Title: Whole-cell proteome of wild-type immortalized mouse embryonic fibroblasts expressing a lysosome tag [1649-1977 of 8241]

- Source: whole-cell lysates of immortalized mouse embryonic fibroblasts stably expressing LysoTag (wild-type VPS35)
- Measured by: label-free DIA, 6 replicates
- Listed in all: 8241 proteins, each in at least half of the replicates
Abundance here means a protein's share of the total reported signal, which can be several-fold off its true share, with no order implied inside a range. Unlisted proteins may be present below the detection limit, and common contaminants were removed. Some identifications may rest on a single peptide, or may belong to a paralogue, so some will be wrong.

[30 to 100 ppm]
Gene name,Protein id,Protein name
Aaas,P58742,Aladin
Abcd3,P55096,ATP-binding cassette sub-family D member 3
Abi1,Q8CBW3,Abl interactor 1
Acbd3,Q8BMP6,Golgi resident protein GCP60
Acot5/Acot2,Q6Q2Z6,Acyl-coenzyme A thioesterase 5
Adar,Q99MU3,Double-stranded RNA-specific adenosine deaminase
Adgre5,Q9Z0M6,Adhesion G protein-coupled receptor E5
Ago2,Q8CJG0,Protein argonaute-2
Agps,Q8C0I1,"Alkyldihydroxyacetonephosphate synthase, peroxisomal"
Ahcyl1,Q80SW1,S-adenosylhomocysteine hydrolase-like protein 1
Aida,Q8C4Q6,"Axin interactor, dorsalization-associated protein"
Alad,P10518,Delta-aminolevulinic acid dehydratase
Ap1m1,P35585,AP-1 complex subunit mu-1
Ap3b1,Q9Z1T1,AP-3 complex subunit beta-1
Apmap,Q9D7N9,Adipocyte plasma membrane-associated protein
Apoo,Q9DCZ4,MICOS complex subunit Mic26
App,P12023,Amyloid-beta precursor protein
Arglu1,Q3UL36,Arginine and glutamate-rich protein 1
Arhgef1,Q61210,Rho guanine nucleotide exchange factor 1
Arih1,Q9Z1K5,E3 ubiquitin-protein ligase ARIH1
Arl3,Q9WUL7,ADP-ribosylation factor-like protein 3
Atf1/Creb1,P81269,Cyclic AMP-dependent transcription factor ATF-1
Atp13a1,Q9EPE9,Endoplasmic reticulum transmembrane helix translocase
Atp6v0a1,Q9Z1G4,V-type proton ATPase 116 kDa subunit a 1
Atp6v1c1,Q9Z1G3,V-type proton ATPase subunit C 1
Bag2,Q91YN9,BAG family molecular chaperone regulator 2
Bax,Q07813,Apoptosis regulator BAX
Blvra,Q9CY64,Biliverdin reductase A
Blvrb,Q923D2,Flavin reductase (NADPH)
Bop1,P97452,Ribosome biogenesis protein BOP1
Bpnt1,Q9Z0S1,"3'(2'),5'-bisphosphate nucleotidase 1"
Bpnt2,Q80V26,"Golgi-resident adenosine 3',5'-bisphosphate 3'-phosphatase"
Bri3bp,Q8BXV2,BRI3-binding protein
Brpf1,B2RRD7,Peregrin
Calm1/Calm2/Calm3,P0DP26,Calmodulin-1
Carm1,Q9WVG6,Histone-arginine methyltransferase CARM1
Casp3,P70677,Caspase-3
Cat,P24270,Catalase
Cav2,Q9WVC3,Caveolin-2
Cbr1,P48758,Carbonyl reductase [NADPH] 1
Ccar1,Q8CH18,Cell division cycle and apoptosis regulator protein 1
Ccar2,Q8VDP4,Cell cycle and apoptosis regulator protein 2
Ccdc47,Q9D024,PAT complex subunit CCDC47
Ccdc50,Q810U5,Coiled-coil domain-containing protein 50
Cdc16,Q8R349,Cell division cycle protein 16 homolog
Cdh2,P15116,Cadherin-2
Cdk2,P97377,Cyclin-dependent kinase 2
Ckb,Q04447,Creatine kinase B-type
Clint1,Q99KN9,Clathrin interactor 1
Clip1,Q922J3,CAP-Gly domain-containing linker protein 1
Cnih4,Q9CX13,Protein cornichon homolog 4
Cnot1,Q6ZQ08,CCR4-NOT transcription complex subunit 1
Cops3,O88543,COP9 signalosome complex subunit 3
Cpne2/Cpne3/Cpne8,P59108,Copine-2
Cr1l,Q64735,Complement component receptor 1-like protein
Creld2,Q9CYA0,Protein disulfide isomerase Creld2
Crip2,Q9DCT8,Cysteine-rich protein 2
Crlf1,Q9JM58,Cytokine receptor-like factor 1
Crocc2,F6XLV1,Ciliary rootlet coiled-coil protein 2
Csk,P41241,Tyrosine-protein kinase CSK
Csnk2a1,Q60737,Casein kinase II subunit alpha
Csnk2a2,O54833,Casein kinase II subunit alpha'
Cstf2,Q8BIQ5,Cleavage stimulation factor subunit 2
Ctnnb1,Q02248,Catenin beta-1
Cul1,Q9WTX6,Cullin-1
Cul4b/Cul4a,A2A432,Cullin-4B
Cyb5r1,Q9DB73,NADH-cytochrome b5 reductase 1
Cyp20a1,Q8BKE6,Cytochrome P450 20A1
Dap3,Q9ER88,Small ribosomal subunit protein mS29
Dbi,P31786,Acyl-CoA-binding protein
Dbt,P53395,"Lipoamide acyltransferase component of branched-chain alpha-keto acid dehydrogenase complex, mitochondrial"
Dclk1,Q9JLM8,Serine/threonine-protein kinase DCLK1
Ddx19a,Q61655,ATP-dependent RNA helicase DDX19A
Ddx27,Q921N6,Probable ATP-dependent RNA helicase DDX27
Ddx46,Q569Z5,Probable ATP-dependent RNA helicase DDX46
Ddx47,Q9CWX9,Probable ATP-dependent RNA helicase DDX47
Ddx52,Q8K301,Probable ATP-dependent RNA helicase DDX52
Degs1,O09005,Sphingolipid delta(4)-desaturase DES1
Denr,Q9CQJ6,Density-regulated protein
Dhfr,P00375,Dihydrofolate reductase
Dhrs4,Q99LB2,Dehydrogenase/reductase SDR family member 4
Dlg1,Q811D0,Disks large homolog 1
Dnaja3,Q99M87,"DnaJ homolog subfamily A member 3, mitochondrial"
Dnajc2,P54103,DnaJ homolog subfamily C member 2
Dnm1l,Q8K1M6,Dynamin-1-like protein
Dock7,Q8R1A4,Dedicator of cytokinesis protein 7
Dpm1,O70152,Dolichol-phosphate mannosyltransferase subunit 1
Dpy19l1,A6X919,Protein C-mannosyl-transferase DPY19L1
Dtymk,P97930,Thymidylate kinase
Dync1i2,O88487,Cytoplasmic dynein 1 intermediate chain 2
Dync2i2,Q5U4F6,Cytoplasmic dynein 2 intermediate chain 2
Ebna1bp2,Q9D903,Probable rRNA-processing protein EBP2
Edc4,Q3UJB9,Enhancer of mRNA-decapping protein 4
Ehbp1l1,Q99MS7,EH domain-binding protein 1-like protein 1
Eif2ak2,Q03963,"Interferon-induced, double-stranded RNA-activated protein kinase"
Eif2b4,Q61749,Translation initiation factor eIF2B subunit delta
Emc8,O70378,ER membrane protein complex subunit 8
Emg1,O35130,Ribosomal RNA small subunit methyltransferase NEP1
Emilin1,Q99K41,EMILIN-1
Epb41l3,Q9WV92,Band 4.1-like protein 3
Epha2,Q03145,Ephrin type-A receptor 2
Epha3/Ephb3/Ephb4/…,P29319,Ephrin type-A receptor 3
Ephb3/Ephb4/Ephb2/…,P54754,Ephrin type-B receptor 3
Ero1a,Q8R180,ERO1-like protein alpha
Etfdh,Q921G7,"Electron transfer flavoprotein-ubiquinone oxidoreductase, mitochondrial"
Fads3,Q9JJE7,Fatty acid desaturase 3
Faf1,P54731,FAS-associated factor 1
Fam114a1,Q9D281,Protein Noxp20
Fam3c,Q91VU0,Protein FAM3C
Far1,Q922J9,Fatty acyl-CoA reductase 1
Fat3,Q8BNA6,Protocadherin Fat 3
Fat4,Q2PZL6,Protocadherin Fat 4
Fbln1,Q08879,Fibulin-1
Fech,P22315,"Ferrochelatase, mitochondrial"
Flot1,O08917,Flotillin-1
Fndc3b,Q6NWW9,Fibronectin type III domain-containing protein 3B
Ftsj3,Q9DBE9,pre-rRNA 2'-O-ribose RNA methyltransferase FTSJ3
Gas1,Q01721,Growth arrest-specific protein 1
Gatad2a,Q8CHY6,Transcriptional repressor p66 alpha
Gatd3,Q9D172,"Glutamine amidotransferase-like class 1 domain-containing protein 3, mitochondrial"
Gfm1,Q8K0D5,"Elongation factor G, mitochondrial"
Gmfb,Q9CQI3,Glia maturation factor beta
Gmppb,Q8BTZ7,Mannose-1-phosphate guanylyltransferase catalytic subunit beta
Gnaq,P21279,Guanine nucleotide-binding protein G(q) subunit alpha
Gng12,Q9DAS9,Guanine nucleotide-binding protein G(I)/G(S)/G(O) subunit gamma-12
Gnl3,Q8CI11,Guanine nucleotide-binding protein-like 3
Gpx7,Q99LJ6,Glutathione peroxidase 7
Grwd1,Q810D6,Glutamate-rich WD repeat-containing protein 1
Gsk3b,Q9WV60,Glycogen synthase kinase-3 beta
Gusb,P12265,Beta-glucuronidase
Hdac6,Q9Z2V5,Protein deacetylase HDAC6
Hibadh,Q99L13,"3-hydroxyisobutyrate dehydrogenase, mitochondrial"
Hmox2,O70252,Heme oxygenase 2
Hnrnpul1,Q8VDM6,Heterogeneous nuclear ribonucleoprotein U-like protein 1
Hras,Q61411,GTPase HRas
Ilvbl,Q8BU33,2-hydroxyacyl-CoA lyase 2
Jakmip3,Q5DTN8,Janus kinase and microtubule-interacting protein 3
Jpt1,P97825,Jupiter microtubule associated homolog 1
Kank2,Q8BX02,KN motif and ankyrin repeat domain-containing protein 2
Khdc4,Q3TCX3,KH homology domain-containing protein 4
Kif2a/Kif2c,P28740,Kinesin-like protein KIF2A
Klc1,O88447,Kinesin light chain 1
Klc2,O88448,Kinesin light chain 2
Klhdc4,Q921I2,Kelch domain-containing protein 4
Kpna3,O35344,Importin subunit alpha-4
Lamtor2,Q9JHS3,Ragulator complex protein LAMTOR2
Larp7,Q05CL8,La-related protein 7
Lclat1,Q3UN02,Lysocardiolipin acyltransferase 1
Litaf,Q9JLJ0,Lipopolysaccharide-induced tumor necrosis factor-alpha factor homolog
Lnpk,Q7TQ95,Endoplasmic reticulum junction formation protein lunapark
Lpcat3,Q91V01,Lysophospholipid acyltransferase 5
Lrp6/Lrp5/Lrp1,O88572,Low-density lipoprotein receptor-related protein 6
Lsm14a,Q8K2F8,Protein LSM14 homolog A
Lsm2,O35900,U6 snRNA-associated Sm-like protein LSm2
Lss,Q8BLN5,Lanosterol synthase
Man2b2,O54782,Epididymis-specific alpha-mannosidase
Map1lc3a/Map1lc3b,Q91VR7,Microtubule-associated protein 1 light chain 3 alpha
Map1s,Q8C052,Microtubule-associated protein 1S
Map2,P20357,Microtubule-associated protein 2
Mark4,Q8CIP4,MAP/microtubule affinity-regulating kinase 4
Mat2b,Q99LB6,Methionine adenosyltransferase 2 subunit beta
Mcts1,Q9DB27,Malignant T-cell-amplified sequence 1
Me2,Q99KE1,"NAD-dependent malic enzyme, mitochondrial"
Med13l,Q6JPI3,Mediator of RNA polymerase II transcription subunit 13-like
Mical1,Q8VDP3,[F-actin]-monooxygenase MICAL1
Mpc1,P63030,Mitochondrial pyruvate carrier 1
Mpc2,Q9D023,Mitochondrial pyruvate carrier 2
Mrps16,Q9CPX7,Small ribosomal subunit protein bS16m
Mrps31,Q61733,Small ribosomal subunit protein mS31
Mrps34,Q9JIK9,Small ribosomal subunit protein mS34
Msh6,P54276,DNA mismatch repair protein Msh6
Mtnd5,P03921,NADH-ubiquinone oxidoreductase chain 5
Mtr,A6H5Y3,Methionine synthase
Mtx1,P47802,Metaxin-1
Mtx2,O88441,Metaxin-2
Mylk3/Mylk4,Q3UIZ8,Myosin light chain kinase 3
Myo1d,Q5SYD0,Unconventional myosin-Id
Naa50,Q6PGB6,N-alpha-acetyltransferase 50
Nab1/Nab2,Q61122,NGFI-A-binding protein 1
Nampt,Q99KQ4,Nicotinamide phosphoribosyltransferase
Nat10,Q8K224,RNA cytidine acetyltransferase
Nckap1,P28660,Nck-associated protein 1
Ndufa11,Q9D8B4,NADH dehydrogenase [ubiquinone] 1 alpha subcomplex subunit 11
Ndufa6,Q9CQZ5,NADH dehydrogenase [ubiquinone] 1 alpha subcomplex subunit 6
Ndufb5,Q9CQH3,"NADH dehydrogenase [ubiquinone] 1 beta subcomplex subunit 5, mitochondrial"
Ndufb7,Q9CR61,NADH dehydrogenase [ubiquinone] 1 beta subcomplex subunit 7
Ndufs6,P52503,"NADH dehydrogenase [ubiquinone] iron-sulfur protein 6, mitochondrial"
Ndufs8,Q8K3J1,"NADH dehydrogenase [ubiquinone] iron-sulfur protein 8, mitochondrial"
Nedd8,P29595,Ubiquitin-like protein NEDD8
Nek6/Nek7,Q9ES70,Serine/threonine-protein kinase Nek6
Nexn,Q7TPW1,Nexilin
Nfu1,Q9QZ23,"NFU1 iron-sulfur cluster scaffold homolog, mitochondrial"
Nherf1,P70441,Na(+)/H(+) exchange regulatory cofactor NHE-RF1
Nhp2,Q9CRB2,H/ACA ribonucleoprotein complex subunit 2
Nifk,Q91VE6,MKI67 FHA domain-interacting nucleolar phosphoprotein
Noc2l,Q9WV70,Nucleolar complex protein 2 homolog
Npm3,Q9CPP0,Nucleoplasmin-3
Nrdc,Q8BHG1,Nardilysin
Nrp1,P97333,Neuropilin-1
Nsdhl,Q9R1J0,"Sterol-4-alpha-carboxylate 3-dehydrogenase, decarboxylating"
Nudcd2,Q9CQ48,NudC domain-containing protein 2
Nup133,Q8R0G9,Nuclear pore complex protein Nup133
Nup214,Q80U93,Nuclear pore complex protein Nup214
Nup50,Q9JIH2,Nuclear pore complex protein Nup50
Ogfr,Q99PG2,Opioid growth factor receptor
Osbp,Q3B7Z2,Oxysterol-binding protein 1
Ostf1,Q62422,Osteoclast-stimulating factor 1
Pafah1b2,Q61206,Platelet-activating factor acetylhydrolase IB subunit alpha2
Pak2,Q8CIN4,Serine/threonine-protein kinase PAK 2
Parp1,P11103,Poly [ADP-ribose] polymerase 1
Parp4,E9PYK3,Protein mono-ADP-ribosyltransferase PARP4
Pbdc1,Q9D0B6,Protein PBDC1
Pdk3,Q922H2,"[Pyruvate dehydrogenase (acetyl-transferring)] kinase isozyme 3, mitochondrial"
Pelp1,Q9DBD5,"Proline-, glutamic acid- and leucine-rich protein 1"
Pfn2,Q9JJV2,Profilin-2
Pgp,Q8CHP8,Glycerol-3-phosphate phosphatase
Pin1,Q9QUR7,Peptidyl-prolyl cis-trans isomerase NIMA-interacting 1
Pkn2,Q8BWW9,Serine/threonine-protein kinase N2
Plin3,Q9DBG5,Perilipin-3
Plpbp,Q9Z2Y8,Pyridoxal phosphate homeostasis protein
Plpp1,Q61469,Phospholipid phosphatase 1
Pml,Q60953,Protein PML
Pmpcb,Q9CXT8,Mitochondrial-processing peptidase subunit beta
Pnkp,Q9JLV6,Bifunctional polynucleotide phosphatase/kinase
Pofut1,Q91ZW2,GDP-fucose protein O-fucosyltransferase 1
Poglut1,Q8BYB9,Protein O-glucosyltransferase 1
Poldip3,Q8BG81,Polymerase delta-interacting protein 3
Polr2e,Q80UW8,"DNA-directed RNA polymerases I, II, and III subunit RPABC1"
Ppfibp1,Q8C8U0,Liprin-beta-1
Ppig,A2AR02,Peptidyl-prolyl cis-trans isomerase G
Ppih,Q9D868,Peptidyl-prolyl cis-trans isomerase H
Ppp3cb/Ppp3ca,P48453,Serine/threonine-protein phosphatase 2B catalytic subunit beta isoform
Prc1,Q99K43,Protein regulator of cytokinesis 1
Prkar2b,P31324,cAMP-dependent protein kinase type II-beta regulatory subunit
Prkca,P20444,Protein kinase C alpha type
Prmt5,Q8CIG8,Protein arginine N-methyltransferase 5
Prpf3,Q922U1,U4/U6 small nuclear ribonucleoprotein Prp3
Prps1,Q9D7G0,Ribose-phosphate pyrophosphokinase 1
Prrc1,Q3UPH1,Protein PRRC1
Prune2,Q52KR3,Protein prune homolog 2
Psph,Q99LS3,Phosphoserine phosphatase
Ptgs2,Q05769,Prostaglandin G/H synthase 2
Pum2/Pum1,Q80U58,Pumilio homolog 2
Rab22a/Rab31,P35285,Ras-related protein Rab-22A
Rab3b,Q9CZT8,Ras-related protein Rab-3B
Racgap1,Q9WVM1,Rac GTPase-activating protein 1
Ranbp6/Ipo5,Q8BIV3,Ran-binding protein 6
Raver1,Q9CW46,Ribonucleoprotein PTB-binding 1
Rbm17,Q8JZX4,Splicing factor 45
Rbpj,P31266,Recombining binding protein suppressor of hairless
Rfc2,Q9WUK4,Replication factor C subunit 2
Rfc4,Q99J62,Replication factor C subunit 4
Rhob/Rhoc/Rhoa,P62746,Rho-related GTP-binding protein RhoB
Rock1/Rock2,P70335,Rho-associated protein kinase 1
Rock2,P70336,Rho-associated protein kinase 2
Rpap3,Q9D706,RNA polymerase II-associated protein 3
Rragb/Rraga,Q6NTA4,Ras-related GTP-binding protein B
Sart1,Q9Z315,U4/U6.U5 tri-snRNP-associated protein 1
Sbf2,E9PXF8,Myotubularin-related protein 13
Scamp3,O35609,Secretory carrier-associated membrane protein 3
Scd2/Scd1,P13011,Stearoyl-CoA desaturase 2
Sdf2,Q9DCT5,Stromal cell-derived factor 2
Sdhc,Q9CZB0,"Succinate dehydrogenase cytochrome b560 subunit, mitochondrial"
Sgcd,P82347,Delta-sarcoglycan
Slc1a5,P51912,Neutral amino acid transporter B(0)
Slc25a20,Q9Z2Z6,Mitochondrial carnitine/acylcarnitine carrier protein
Slc44a2,Q8BY89,Choline transporter-like protein 2
Slc7a6/Slc7a5,Q8BGK6,Y+L amino acid transporter 2
Slirp,Q9D8T7,"SRA stem-loop-interacting RNA-binding protein, mitochondrial"
Slit2,Q9R1B9,Slit homolog 2 protein
Slk,O54988,STE20-like serine/threonine-protein kinase
Smad1/Smad5/Smad2/…,P70340,Mothers against decapentaplegic homolog 1
Smad2/Smad3/Smad9,Q62432,Mothers against decapentaplegic homolog 2
Smarcc2,Q6PDG5,SWI/SNF complex subunit SMARCC2
Smarce1,O54941,SWI/SNF-related matrix-associated actin-dependent regulator of chromatin subfamily E member 1
Smchd1,Q6P5D8,Structural maintenance of chromosomes flexible hinge domain-containing protein 1
Snrpc,Q62241,U1 small nuclear ribonucleoprotein C
Snx1,Q9WV80,Sorting nexin-1
Snx17,Q8BVL3,Sorting nexin-17
Snx4,Q91YJ2,Sorting nexin-4
Snx5,Q9D8U8,Sorting nexin-5
Sorbs3,Q9R1Z8,Vinexin
Sqstm1,Q64337,Sequestosome-1
Ssbp1,Q9CYR0,"Single-stranded DNA-binding protein, mitochondrial"
Steap3,Q8CI59,Metalloreductase STEAP3
Stk24,Q99KH8,Serine/threonine-protein kinase 24
Stmn2,P55821,Stathmin-2
Strbp/Ilf3,Q91WM1,Spermatid perinuclear RNA-binding protein
Stx12,Q9ER00,Syntaxin-12
Suclg2,Q9Z2I8,"Succinate--CoA ligase [GDP-forming] subunit beta, mitochondrial"
Swap70,Q6A028,Switch-associated protein 70
Tax1bp3,Q9DBG9,Tax1-binding protein 3
Tbc1d15,Q9CXF4,TBC1 domain family member 15
Tbc1d8b,A3KGB4,TBC1 domain family member 8B
Tbcb,Q9D1E6,Tubulin-folding cofactor B
Tead1/Tead3,P30051,Transcriptional enhancer factor TEF-1
Tmed4,Q8R1V4,Transmembrane emp24 domain-containing protein 4
Tmem11,Q8BK08,"Transmembrane protein 11, mitochondrial"
Tmod1/Tmod3/Tmod2,P49813,Tropomodulin-1
Tmtc3,Q8BRH0,Protein O-mannosyl-transferase TMTC3
Tmx4,Q8C0L0,Thioredoxin-related transmembrane protein 4
Tns3/Tns2,Q5SSZ5,Tensin-3
Tpx2,A2APB8,Targeting protein for Xklp2
Trip6,Q9Z1Y4,Thyroid receptor-interacting protein 6
Tsfm,Q9CZR8,"Elongation factor Ts, mitochondrial"
Ttll12,Q3UDE2,Tubulin--tyrosine ligase-like protein 12
Ttn,A2ASS6,Titin
U2surp,Q6NV83,U2 snRNP-associated SURP motif-containing protein
Ubl5,Q9EPV8,Ubiquitin-like protein 5
Ubxn4,Q8VCH8,UBX domain-containing protein 4
Ufl1,Q8CCJ3,E3 UFM1-protein ligase 1
Uhrf1,Q8VDF2,E3 ubiquitin-protein ligase UHRF1
Uhrf2/Uhrf1,Q7TMI3,E3 ubiquitin-protein ligase UHRF2
Usp10,P52479,Ubiquitin carboxyl-terminal hydrolase 10
Vasn,Q9CZT5,Vasorin
Vma21,Q78T54,Vacuolar ATPase assembly integral membrane protein Vma21
Vps25,Q9CQ80,Vacuolar protein-sorting-associated protein 25
Vps26b,Q8C0E2,Vacuolar protein sorting-associated protein 26B
Vps4b,P46467,Vacuolar protein sorting-associated protein 4B
Wars1,P32921,"Tryptophan--tRNA ligase, cytoplasmic"
Wbp11,Q923D5,WW domain-binding protein 11
Wdr12,Q9JJA4,Ribosome biogenesis protein WDR12
Wdr18,Q4VBE8,WD repeat-containing protein 18
Wdr43,Q6ZQL4,WD repeat-containing protein 43
Wls,Q6DID7,Protein wntless homolog
Wrnip1,Q91XU0,ATPase WRNIP1
Xpo5,Q924C1,Exportin-5
Ythdf3,Q8BYK6,YTH domain-containing family protein 3
Zcchc8,Q9CYA6,Zinc finger CCHC domain-containing protein 8